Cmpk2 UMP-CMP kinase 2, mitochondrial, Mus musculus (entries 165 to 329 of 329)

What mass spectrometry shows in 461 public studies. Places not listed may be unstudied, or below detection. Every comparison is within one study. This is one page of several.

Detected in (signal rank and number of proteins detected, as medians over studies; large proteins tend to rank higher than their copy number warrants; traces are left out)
  γδT17 cells: rank 3300 of 6100 (1 study)
  bEnd.3 cells: rank 3300 of 5300 (2 studies, 3100 to 3500)
  cortical neurons: rank 4100 of 7700 (2 studies, 4000 to 4100)
  cultured hippocampal neurons: rank 3100 of 4400 (1 study)
  paw skin: rank 3900 of 6900 (2 studies, 3400 to 4400)
  cytotoxic T cells: rank 3900 of 6700 (2 studies, 3000 to 4700)
  activated splenocytes: rank 3400 of 5000 (1 study)
  hepatoma cells: rank 4600 of 8600 (1 study)
  testis: rank 5200 of 9500 (2 studies, 4300 to 6000)
  N9 microglia: rank 4200 of 6300 (1 study)
  B16-F10 cells: rank 4600 of 7400 (1 study)
  cortical astrocytes: rank 4500 of 6500 (1 study)
  IMG microglial cells: rank 5600 of 8300 (1 study)

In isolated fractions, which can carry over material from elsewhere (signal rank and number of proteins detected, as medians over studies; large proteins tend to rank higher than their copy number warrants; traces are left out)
  bone marrow-derived macrophages, extracellular vesicles: rank 29 of 830 (1 study)
  pancreatic cancer cells, culture medium: rank 240 of 2800 (1 study)
  bone marrow neutrophils, neutrophil extracellular traps: rank 370 of 4600 (1 study)
  bone marrow neutrophils, neutrophil extracellular traps (Mus musculus with SFTS virus): rank 450 of 4200 (1 study)
  brain microvessels, microvascular fragments: rank 740 of 9100 (1 study)
  gonadal white adipocytes, culture medium: rank 1100 of 6900 (1 study)
  bone marrow, cytoplasm: rank 1200 of 7300 (1 study)
  brain, mitochondria: rank 850 of 3100 (1 study)
  cerebral cortex, synaptoneurosomes: rank 1500 of 8600 (1 study)
  MH-S cells, extracellular vesicles: rank 1100 of 4300 (1 study)
  cerebral cortex, synaptosomes: rank 1500 of 8100 (1 study)
  hippocampus, synaptosomes: rank 1600 of 8100 (1 study)
  heart, membranes: rank 1300 of 4900 (1 study)
  hippocampus, cytosol: rank 1800 of 7800 (1 study)
  liver, cytoplasm: rank 1700 of 6600 (1 study)
  lung, nuclear extract: rank 1900 of 7400 (1 study)
  kidney, nuclear extract: rank 1900 of 7200 (1 study)
  cerebral cortex, cytosol: rank 2100 of 8200 (1 study)

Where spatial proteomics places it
  cytoplasm (UniProt gives mitochondrion): liver

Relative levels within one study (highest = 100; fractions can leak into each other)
  glomerular endothelial cells 100, mesangial cells 41
  kidney 100, brain 71, liver 54
  lung 100, spleen 77, kidney 29, thymus 13
  4-cell embryo 100, 8-cell embryo 93, late 2-cell embryo 92, morula 90, down to blastocyst 44
  cultured microglia 100, microglia 15
  kidney 100, brain 79, liver 56
  small intestine 100, lung 47, spleen 43, subcutaneous white adipose tissue 43, down to liver 15
  sciatic nerve 100, dorsal root ganglion 95, dorsal spinal cord 42, paw skin 17

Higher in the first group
  splenic B cells from Cd23-cre mice activated for 24 h on CD40L-expressing feeder cells with IL-4; Eif4a1 knockout vs wild type: 1.7x (n=3)
  primary B cells from mouse lymph nodes; MYCi361 vs untreated, both activated: 1.7x (n=3)
  blood plasma of haptoglobin-knockout mice; 5 days after Trypanosoma brucei brucei infection vs before infection, in haptoglobin-knockout mice: quantified only in Hp-/-, infected (n=4)
  cytoplasmic fraction of bone marrow cells from INR leukemic mice co-cultured with bone marrow endothelial cells; Compound 27 Elovl1 inhibitor (5 days) vs vehicle: 1.8x (n=3)
  bone marrow-derived macrophages from mice; LPS (6 h) vs untreated, wild type: 4.4x (n=3)
  bone marrow-derived macrophages from mice; LPS (24 h) vs untreated, wild type: 8.1x (n=3)
  bone marrow-derived macrophages from mice; LPS (48 h) vs untreated, wild type: 7.4x (n=3)
  bone marrow-derived macrophages of C57BL/6 mice differentiated in culture with CSF1; LPS vs untreated: 25x (n=3)
  conditioned medium (secretome) of cultured wild-type mouse bone marrow-derived macrophages; M1 polarisation vs M0, wild-type macrophages: 58x (n=4)
  conditioned medium (secretome) of cultured c-Rel knockout mouse bone marrow-derived macrophages; M1 polarisation vs M0, c-Rel knockout macrophages: 66x (n=4)
  bone marrow-derived macrophages differentiated in vitro with M-CSF from C57BL/6J mice; LPS (10 ng/ml, 24 h) vs untreated: 4.9x (n=4)
  brain of C57BL/6J mice; 4 weeks vs 1 week of age: 2x (n=9)
  naive CD4 T cells sorted from lymph nodes of mice; Cct8 knockout vs wild type, resting: 4.4x (n=3)
  mouse CD8 T cells activated and expanded in culture for 8 days; SGC-0946 vs DMSO: 1.8x (n=4)
  corpus callosum of mice; lysolecithin lesion at 14 dpi vs no injection: 1.8x (n=5)
  immortalized mouse embryonic fibroblasts; Clpp knockout vs control, both with non-targeting siRNA: quantified only in CLPP KO (n=3)
  sorted Lin-Sca1+c-Kit+ hematopoietic stem and progenitor cells from E14.5 fetal liver of mice; Becn1 knockout vs wild type, E14.5: 8x (n=4)
  neutrophils differentiated from mouse Hoxb8 cells for 4 days vs mouse Hoxb8 cell-derived progenitors, before differentiation; day 4 neutrophils vs day 0 progenitors, control cells: 4.5x (n=3)
  immortalized adult-derived mouse microglial (IMG) cells; LPS (24 h) vs untreated, in wild type cells: 21x (n=3)
  immortalized adult-derived mouse microglial (IMG) cells; LPS (24 h) vs untreated, in Kdm5b knockout cells: 14x (n=3)
  immortalized bone marrow-derived macrophages (iBMDMs) from mouse; LPS (200 ng/ml, 8 h) vs untreated: 3.7x (n=4)
  immortalised bone marrow-derived macrophages (iBMDM) from mice, control sgRNA; LPS (6 h) vs untreated: 1.7x (n=4)
  immortalised bone marrow-derived macrophages (iBMDM) from mice, control sgRNA; LPS (12 h) vs untreated: 1.7x (n=4)
  immortalized bone-marrow-derived macrophages from mice; Pam3CSK4 (100 ng/mL, 6 h) vs untreated: 2.4x (n=3)
  immortalized bone-marrow-derived macrophages from mice; extracellular Kdo2-lipid A (1 ng/mL, 24 h) vs untreated: 3.5x (n=3)
  immortalized bone-marrow-derived macrophages from mice; transfected Kdo2-lipid A (1 ng/mL, 24 h) vs untreated: 2.6x (n=3)
  immortalized bone-marrow-derived macrophages from mice; Pam3CSK4 priming then transfected Kdo2-lipid A vs untreated: 7x (n=3)
  immortalized bone-marrow-derived macrophages from mice; Pam3CSK4 priming then transfected lipid IVa vs untreated: 2.4x (n=3)
  immortalized mouse macrophages (wild type); LPS (6 h) vs untreated: 1.9x (n=3)
  immortalized mouse macrophages (wild type); LPS (24 h) vs untreated: 2.2x (n=3)
  immortalized mouse macrophages with CRISPR MARCKS knockout; LPS (6 h) vs untreated, in MARCKS knockout cells: 3.1x (n=3)
  immortalized mouse macrophages with CRISPR MARCKS knockout; LPS (24 h) vs untreated, in MARCKS knockout cells: 2.8x (n=3)
  J774.2 mouse macrophage cells; Mycobacterium tuberculosis infection (MOI 5, 24 h) vs uninfected: 3.7x (n=3)
  kidney of adult mice; unilateral ureteral obstruction vs sham operation: 8.3x (n=5)
  kidney of C57BL/6J mice; 4 weeks vs 1 week of age: 2.8x (n=10)
  left ventricle of adult mice; high-fat diet, L-NAME and chronic hypoxia vs standard chow diet: 1.5x (n=5)
  Lin-negative leukemia stem cells sorted from spleens of leukemic mice; Slc6a6 (TauT) knockout vs wild type: 1.8x (n=5)
  liver of mice; CDAHFD vs regular chow: 1.8x (n=6)
  liver of mice; HPRT1 DsiRNA lipid nanoparticles vs no lipid nanoparticles, wild type: 11x (n=3)
  liver of mice; HPRT1 DsiRNA lipid nanoparticles vs no lipid nanoparticles, LDLR knockout: 5.1x (n=3)
  liver of mice; advanced NASH (fibrotic) vs normal: 1.7x (n=8)
  liver of adult mice fed a high-fat, high-fructose, high-cholesterol (HFFC) diet; arachidonic acid-rich ARASCO oil diet vs standard HFFC diet, in Faah S268D knock-in mice: 1.6x (n=7)
  cytoplasmic fraction of livers from 3-month-old C57BL/6 mice; hepatocyte-specific Atg7 knockout vs control: 17x
  cytoplasmic fraction of livers from 3-month-old C57BL/6 mice; hepatocyte Atg7 knockout with p62 S351A vs control: 9.3x
  cytoplasmic fraction of livers from 3-month-old C57BL/6 mice; hepatocyte Atg7 knockout with p62 T352A vs control: 13x
  liver of mice; high-fat diet vs normal chow diet: 1.6x (n=8)
  lungs of 22-week-old C57BL/6J mice; H5N1 NS1 mutant (7 d) vs mock: quantified only in H5N1 NS1 7 d (n=3)
  lung of adult male C57BL/6 mice; LPS vs saline control: 1.6x (n=3)
  mouse macrophages in culture; Neisseria OMVs (50 µg/mL, 24 h) vs PBS: 50x (n=3)
  macrophages differentiated in culture from mouse Hoxb8 progenitors with M-CSF; LPS (100 ng/ml, 24 h) vs untrained: 68x (n=4)
  macrophages differentiated in culture from mouse Hoxb8 progenitors with M-CSF; poly(I:C) (10 µg/ml, 24 h) vs untrained: 70x (n=4)
  acutely isolated (CD11b MACS) microglia from mice; Cln3Δex7/8 homozygous vs control, at 12 months of age: 1.6x (n=4)
  FACS-sorted microglia from brains of adult C57BL/6 mice; human P301L tau AAV vs control AAV, without prior alcohol: 2.4x (n=15)
  neural retina of mice at postnatal day 18; rd10 (vehicle-treated) vs normal C57BL/6J: 1.9x (n=4)
  oocytes isolated from mouse ovaries; postnatal day 10 vs day 5: 1.8x (n=6)
  oocytes isolated from mouse ovaries; postnatal day 15 vs day 10: 1.7x (n=6)
  primary hepatocytes isolated from liver of adult male C57BL/6NTac mice and 2D-cultured vs liver of adult male C57BL/6NTac mice; 24 h 2D culture of primary hepatocytes vs whole liver: 2.3x (n=8)
  mouse RAW264.7 macrophage cell line; IFN-γ and LPS (24 h) vs untreated: 33x (n=3, technical repeats)
  serum-free culture medium (secretome) of mouse RAW264.7 macrophages; repeated LPS stimulation (LPS-tolerant) vs untreated: quantified only in LPS tolerant (n=4)
  serum-free culture medium (secretome) of mouse RAW264.7 macrophages; repeated LPS stimulation (LPS-tolerant) vs single LPS stimulation: quantified only in LPS tolerant (n=4)
  RAW264.7-Dox-Cas9 mouse macrophage cells with Cas9 induced by doxycycline; LPS vs untreated, in ROSA control knockout cells: 10x (n=3)
  neural retina of mice; AdipoR1 knockout vs wild type: 2.1x (n=6)
  retinas of adult C57BL/6J mice; Rho P23H/WT retinitis pigmentosa model vs wild type: 1.8x (n=8)
  retina of dark-reared C57BL/6J mice at about postnatal day 37; rd10 retinal degeneration vs wild type, both dark-reared: 1.6x (n=4)
  sciatic nerve of C57BL/6J mice; 14-week-old vs 4-week-old females: 1.7x (n=3)
  spleen of C57BL/6J mice; 4 weeks vs 1 week of age: 1.8x (n=10)
  tears of adult female mice; corneal abrasion (18 h) vs basal, in Pax6+/- mutant mice: quantified only in Female mutant abraded (n=5)

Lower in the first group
  secreted proteins in concentrated culture supernatant of mouse 9091 pancreatic cancer cells; trametinib plus nintedanib (7 days) vs untreated: 1.6x (n=3)
  primary B cells from mouse lymph nodes; activated vs naive: 3.2x (n=3)
  CD19+ B cells sorted from lymph nodes of adult C57BL/6 mice; LPS and IL-4 (24 h) vs naive: 1.7x (n=3)
  B cells purified from lymph nodes of adult C57BL/6 mice; anti-CD40 (40 h) vs naive: 1.9x (n=3)
  B cells purified from lymph nodes of adult C57BL/6 mice; anti-CD40 + IL-4 (40 h) vs naive: 5.2x (n=3)
  B cells purified from lymph nodes of adult C57BL/6 mice; anti-IgM (40 h) vs naive: 5.4x (n=3)
  B cells purified from lymph nodes of adult C57BL/6 mice; anti-IgM + anti-CD40 (40 h) vs naive: 5.8x (n=3); this study has 2 more such comparisons
  bone marrow-derived macrophages of C57BL/6 mice differentiated in culture with CSF1; dexamethasone with LPS vs LPS alone: 1.8x (n=3)
  bone marrow-derived macrophages of C57BL/6 mice differentiated in culture with CSF1; CpdA with LPS vs LPS alone: 2.2x (n=3)
  bone marrow-derived macrophages differentiated in vitro with M-CSF from C57BL/6J mice; LPS plus dexamethasone vs LPS alone (24 h): 2.2x (n=4)
  sorted CD45-intermediate B220-intermediate IgM-negative pro- and pre-B cell precursors from bone marrow of mice; leukemia with heterozygous mutant IL7R vs control pro/pre-B cells: 1.7x (n=3)
  brown adipose tissue of mice; Emc3 knockout vs floxed control: 1.9x (n=3)
  mouse C3H10T1/2 cells; Acly shRNA knockdown vs control: 10x (n=3)
  primary CD4+ T cells from mice transduced with a Foxk1 vector vs primary CD4+ T cells from mice transduced with an empty vector; FOXK1 overexpression vs empty vector, both activated with CD3/CD28 for 48 h: 1.7x (n=4)
  primary CD4+ T cells from mice transduced with an empty vector; CD3/CD28 activation for 24 h vs non-stimulated, empty vector: 2.1x (n=4)
  primary CD4+ T cells from mice transduced with an empty vector; CD3/CD28 activation for 48 h vs non-stimulated, empty vector: 3.1x (n=4)
  CD8+ T cells from wild-type mice; CD3/CD28 stimulation for 48 h vs not stimulated, Foxk1 knockout: 8.3x (n=4)
  EpCAM+ colonic epithelial cells sorted from distal colon of C57BL/6 mice; wild-type C. rodentium-attached cells (6 dpi) vs uninfected: 1.6x (n=3)
  EpCAM+ colonic epithelial cells sorted from distal colon of C57BL/6 mice; CRM12 C. rodentium-attached cells (6 dpi) vs uninfected: 1.4x (n=3)
  immortalized mouse embryonic fibroblasts; Lonp1 siRNA knockdown vs non-targeting siRNA, both in Clpp knockout cells: quantified only in CLPP KO (n=3)
  medium conditioned for 24 h by gonadal white adipose tissue adipocytes from high-fat-diet-fed mice; medium from Atg7 knockout adipocytes vs medium from wild type adipocytes, both on high-fat diet: 5.6x (n=4)
  Hoxb8-immortalized myeloid progenitors from C57BL/6 mice differentiated into macrophages in culture; CCDC134 knockout vs control sgRen: 3.1x (n=4)
  immortalized adult-derived mouse microglial (IMG) cells; Kdm5b knockout pool vs wild type: 3x (n=3)
  immortalized adult-derived mouse microglial (IMG) cells; Kdm5b knockout pool vs wild type, both with 50 mM ethanol for 24 h: 3.4x (n=3)
  immortalized adult-derived mouse microglial (IMG) cells; Kdm5b knockout pool vs wild type, both with LPS for 24 h: 3.6x (n=3)
  immortalized bone marrow-derived macrophages (iBMDMs) from mouse; norbergenin (50 µM, 1 h) pretreatment before LPS vs LPS alone: 4.6x (n=4)
  immortalized bone-marrow-derived macrophages from mice; extracellular lipid IVa vs extracellular Kdo2-lipid A (1 ng/mL, 24 h): 3x (n=3)
  inguinal white adipose tissue of adult male C57BL/6J mice; high-fat diet-induced obesity vs chow-fed control: 1.7x (n=5)
  intestinal epithelial cells isolated from the colon of mice; wild-type Citrobacter rodentium infection vs uninfected: 1.5x (n=2)
  liver of mice; treadmill exercise training vs sedentary, both on a high-fat diet: 1.6x (n=8)
  naive CD4+ T cells purified from spleens of mice; 24 h activation with anti-CD3/CD28 vs resting, young mice: quantified only in young naive (n=3)
  sorted blood reticulocytes of mice; Ube2h conditional knockout (Vav1-Cre) vs wild type: 1.5x (n=3)
  sorted blood reticulocytes of mice; Maea conditional knockout (Vav1-Cre) vs wild type: 1.4x (n=2)
  flow-sorted splenic CD4+ T cells from Plasmodium chabaudi-infected mice at day 6 of infection; activated (CD11a-positive) vs control (CD11a-negative) CD4+ T cells, in wild-type mice: 1.7x (n=3)
  flow-sorted splenic CD4+ T cells from Plasmodium chabaudi-infected mice at day 6 of infection; activated (CD11a-positive) vs control (CD11a-negative) CD4+ T cells, in P2rx7 knockout mice: 3.2x (n=3)
  murine T cells; hypoxia vs normoxia, wild type: 2x (n=4)

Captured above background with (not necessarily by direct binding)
  affinity pull-downs from cultured mouse cells; TBK1 pull-down vs GFP alone: quantified only in TBK1 bait (n=8)
  microcystin-LR bead pull-downs from mouse embryonic fibroblasts; microcystin-LR beads vs empty beads, double knockout cells: 3.1x (n=3)
  TurboID streptavidin pull-downs from mouse embryonic fibroblast cells; TurboID pull-down vs general negative control: 3.3x (n=5)

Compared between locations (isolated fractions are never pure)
  extracellular vesicles from mouse 4T1 breast cancer cells; MoVes vs large EVs: 4.3x lower (n=3)
  Mus musculus; brain capillary fraction vs whole brain lysate: 1.9x lower (n=4)
  Mus musculus; isolated brain endothelial cells vs full brain tissue: 3.7x higher (n=4)
  Mus musculus; distal vs proximal colon epithelium: 1.5x lower (n=4)
  Mus musculus; dorsal spinal cord vs dorsal root ganglia: 2.2x lower (n=6)
  Mus musculus; kidney vs brain: 1.4x higher (n=2)
  Mus musculus nuclear extract; kidney vs liver, ZT4: 2.5x higher (n=3)
  Mus musculus nuclear extract; kidney vs liver, ZT7: 4.1x higher (n=3)
  Mus musculus nuclear extract; kidney vs liver, ZT10: 2x higher (n=3)
  Mus musculus; liver vs brain: 1.3x lower (n=2)
  Mus musculus; liver vs brain: 1.4x lower (n=2)
  Mus musculus; lung vs kidney: 3.1x higher (n=3)
  Mus musculus nuclear extract; lung vs liver, ZT7: 4.8x higher (n=3)
  Mus musculus nuclear extract; lung vs liver, ZT10: 1.7x higher (n=3)
  Mus musculus; mesangial cells vs endothelial cells: 2.5x lower (n=5)
  Mus musculus; sorted mast cells vs total peritoneal exudate cells: 1.7x lower (n=6)
  Mus musculus; pDC vs cDC1: 2x higher (n=4)
  Mus musculus; podocytes vs endothelial cells: 20x lower (n=5)
  Mus musculus; thymus vs spleen: 6.8x lower (n=3)